KHDRBS1 KH RNA binding domain containing, signal transduction associated 1, Bos taurus [Q29RQ2]

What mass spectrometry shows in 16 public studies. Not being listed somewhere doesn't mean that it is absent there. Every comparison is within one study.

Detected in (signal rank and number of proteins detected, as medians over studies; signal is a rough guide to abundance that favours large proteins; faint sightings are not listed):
- testis  #480 of 4400 (1 study)
- MDBK cells  #480 of 3100 (1 study)
- MDBK cells (Bos taurus with Caprine alphaherpesvirus 1)  #500 of 3100 (1 study)
- granulosa cells  #640 of 4100 (1 study)
- cumulus cells  #470 of 2100 (1 study)
- anterior pituitary  #640 of 3800 (1 study)
- myoblasts  #730 of 4800 (1 study)
- oocytes  #290 of 560 (1 study)
- endometrial epithelial cells  #570 of 1700 (1 study)
- arcuate nucleus  #1100 of 4300 (1 study)
- submandibular gland  #1000 of 3100 (1 study)
- vitreous humor  #700 of 1200 (1 study)
- blastocyst  #1100 of 2300 (1 study)
- rumen epithelium  #1300 of 3000 (1 study)
- kidney  #3100 of 5200 (1 study)

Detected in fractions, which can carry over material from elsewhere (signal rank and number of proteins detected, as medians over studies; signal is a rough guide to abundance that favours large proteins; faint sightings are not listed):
- endometrium, decellularized extracellular matrix  #240 of 1900 (1 study)
- rod outer segments, membranes  #480 of 2900 (1 study)
- ovarian cortex, decellularized extracellular matrix  #390 of 1900 (1 study)
- oviduct, decellularized extracellular matrix  #490 of 2500 (1 study)
- ovarian medulla, decellularized extracellular matrix  #570 of 2200 (1 study)

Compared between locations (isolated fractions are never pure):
- endometrium vs oviduct, in Bos taurus decellularized extracellular matrix: 1.6× higher (n=10)